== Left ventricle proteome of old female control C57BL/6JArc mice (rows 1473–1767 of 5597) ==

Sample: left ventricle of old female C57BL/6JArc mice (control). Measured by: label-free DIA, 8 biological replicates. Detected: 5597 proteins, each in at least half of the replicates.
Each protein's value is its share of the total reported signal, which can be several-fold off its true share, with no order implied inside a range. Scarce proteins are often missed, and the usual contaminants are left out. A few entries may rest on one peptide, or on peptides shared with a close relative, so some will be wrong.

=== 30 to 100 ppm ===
- Aak1
- Abcb10
- Abcd3
- Abce1
- Abhd14b
- Acot1
- Acsl6
- Acsm5
- Actn3
- Adck1
- Afdn
- Agrn
- Akap12
- Aldh1a1
- Aldh3a2
- Ampd3
- Anapc2
- Ank3
- Aoc3
- Ap2s1
- Apeh
- Arhgap10
- As3mt
- Atp6v1b2
- Atp6v1e1
- Azgp1
- Bag6
- Btf3l4
- Camk2a
- Capg
- Ccdc90b
- Ccpg1
- Cd200
- Cd300lg
- Cdipt
- Cenpv
- Cfi
- Chp1
- Ckap4
- Ckmt1
- Clic5
- Coa7
- Coasy
- Cobll1
- Col1a2
- Col4a1
- Col4a3
- Copb1
- Copb2
- Cops2
- Cops3
- Cops5
- Cops6
- Cops7a
- Coq10b
- Cox15
- Cpt1a
- Cr1l
- Ctnnd1
- Cyrib
- Dctn6
- Denr
- Diablo
- Dmac2l
- Dsc2
- Dst
- Dync1i2
- Dync1li2
- E0CYV9 Uncharacterized protein C4orf54 homolog
- Echdc1
- Efhd2
- Egln1
- Eif2a
- Eif3a
- Eif3b
- Eif3d
- Eif3g
- Eif3l
- Eif4g2
- Elavl1
- Elmo1
- Epb41l2
- Erp44
- Etfrf1
- Farp2
- Farsb
- Fbln5
- Fetub
- Fkbp2
- Fmnl1
- Fn3k
- Fubp1
- Gadd45gip1
- Galk1
- Gfer
- Gimap4
- Gls
- Gmps
- Gpd2
- Grb2
- Grsf1
- Guk1
- Hars1
- Hint3
- Hmgb2
- Hmox2
- Hnrnpa1
- Hnrnpc
- Hnrnpul2
- Hprt1
- Hras
- Htatip2
- Iars1
- Ighv1-62-3/Ighv1-72
- Inhca
- Ipo7
- Irgm1
- Itga6
- Itsn2
- Jchain
- Khdrbs1
- Kif5a
- Kif5b
- Kpna1
- Kpna4
- Ktn1
- Large1
- Lars1
- Lbr
- Limch1
- Lin7c
- Lrpap1
- Macroh2a2
- Magoh/Magohb
- Map2k4
- Map3k5
- Mapk14
- Mapk3
- Mapre3
- Mars1
- Mat2b
- Matr3
- Mcpt4
- Mecp2
- Memo1
- Metap2
- Mfge8
- Mpv17
- Mri1
- Mrpl13
- Mrpl17
- Mrpl18
- Mrpl2
- Mrpl21
- Mrpl4
- Mrpl41
- Mrpl50
- Mrps14
- Mrps23
- Mrps28
- Mrps34
- Msi2
- Msl1
- Msrb3
- Mtatp6
- Mtdh
- Mtfr1l
- Mtpn
- Mug1
- Myo18a
- Nadk2
- Nagk
- Nap1l1
- Ndufaf7
- Nedd4
- Nhlrc2
- Nit1
- Nmt1
- Nnt
- Npc2
- Nt5c2
- Nucb1
- Nudt19
- Nudt3
- Ogn
- Orm1
- P01654 Ig kappa chain V-III region PC 2880/PC 1229
- P01878 Ig alpha chain C region
- Pakap
- Pank4
- Pcyt2
- Pdap1
- Pdpr
- Pecam1
- Pfdn2
- Pfkp
- Pgrmc1
- Pgrmc2
- Phyhip
- Picalm
- Pik3cb
- Plpp3
- Pml
- Pnkd
- Poldip2
- Ppid
- Ppp2r5a
- Ppp5c
- Preb
- Prkaa2
- Psmd12
- Psmd5
- Ptbp1
- Ptcd3
- Pts
- Puf60
- Purb
- Pxmp2
- Pxmp4
- Qrsl1
- Rab12
- Rab3a
- Rabggta
- Rala
- Ranbp1
- Rap1b
- Rapgef2
- Rbm38
- Rbx1
- Rmnd1
- Rpl3
- Rpl37a
- Rpn2
- Rps28
- Sarnp
- Sars1
- Scamp3
- Sco2
- Scrn3
- Sdcbp
- Sdhaf1
- Sec22b
- Sec23a
- Sec31a
- Septin11
- Serpinf2
- Sh3bgrl3
- Sin3a
- Slc25a31
- Slc7a5
- Sms
- Snx2
- Sorbs3
- Srsf5
- Srsf7
- Stat3
- Stk38
- Strn3
- Sugt1
- Surf1
- Svil
- Syngr1
- Tars1
- Tax1bp3
- Tbcb
- Timm29
- Timm9
- Tiprl
- Tmed2
- Tmed4
- Tmem126b
- Tmem177
- Tmem182
- Tmem223
- Tmx2
- Tomm40l
- Tomm5
- Tor1aip1
- Tpp2
- Trim28
- Trip10
- Tsg101
- Twf2
- Txnrd1
- Ube2i
- Ube3a
- Ubqln1
- Ubxn1
- Ubxn7
- Ufc1
- Uqcc2
- Wfs1
- Xxylt1
- Yap1
- Yars1